APZ42_026847 (60S ribosomal protein L18a), Daphnia magna

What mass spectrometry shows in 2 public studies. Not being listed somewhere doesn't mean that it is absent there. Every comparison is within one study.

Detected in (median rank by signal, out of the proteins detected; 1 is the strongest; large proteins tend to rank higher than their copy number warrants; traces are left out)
gut: #130 of 5000 (1 study)
whole organism: #160 of 2300 (1 study)
whole body: #280 of 4400 (1 study)